# Chlamydomonas reinhardtii CPC1 (Central pair complex 1)

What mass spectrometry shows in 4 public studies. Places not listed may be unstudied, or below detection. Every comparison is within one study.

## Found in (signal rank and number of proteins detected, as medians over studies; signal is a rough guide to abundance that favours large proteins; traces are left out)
cultured cells	rank 2600 of 5300 (2 studies, 2400 to 2800)

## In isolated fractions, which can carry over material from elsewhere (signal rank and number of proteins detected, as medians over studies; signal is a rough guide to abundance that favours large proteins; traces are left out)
cultured cells, cilia	rank 22 of 820 (1 study)
cilia	rank 160 of 940 (1 study)